**Glutaredoxin-C5, chloroplastic (GRXC5), Arabidopsis thaliana [Q8GWS0]**

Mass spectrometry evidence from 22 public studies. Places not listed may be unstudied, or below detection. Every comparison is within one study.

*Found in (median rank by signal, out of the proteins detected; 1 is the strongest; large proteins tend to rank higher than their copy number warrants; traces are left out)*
whole plant | #1500 of 6500 (3 studies, 1400 to 3900)
rosette | #1300 of 3100 (4 studies, 770 to 3500)
leaf | #1800 of 3100 (4 studies, 1300 to 2900)
shoot | #2300 of 4400 (3 studies, 1800 to 4000)
seedling | #3100 of 5400 (7 studies, 2200 to 4600)

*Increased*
24 h white light vs 0 h (etiolated) [whole seedlings of Arabidopsis thaliana Col-0 grown 3 days in the dark]: 18x (n=3)
48 h white light vs 0 h (etiolated) [whole seedlings of Arabidopsis thaliana Col-0 grown 3 days in the dark]: 29x (n=3)
72 h white light vs 0 h (etiolated) [whole seedlings of Arabidopsis thaliana Col-0 grown 3 days in the dark]: 20x (n=3)
96 h white light vs 0 h (etiolated) [whole seedlings of Arabidopsis thaliana Col-0 grown 3 days in the dark]: 17x (n=3)

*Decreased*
var1-1 mutant vs wild type, under cold stress at 12 °C [whole Arabidopsis thaliana plants]: 1.8x (n=3)
nitrogen starvation vs control with nitrogen [Arabidopsis thaliana Col-0 plants]: 3.3x (n=4)
nitrogen starvation vs control with nitrogen, in atg5 knockout [Arabidopsis thaliana plants]: 6.4x (n=4)
nitrogen starvation vs control with nitrogen, in atg7 knockout [Arabidopsis thaliana plants]: 5.1x (n=4)
nitrogen starvation vs control with nitrogen, in atg8 nine-gene mutant [Arabidopsis thaliana plants]: 6.1x (n=4)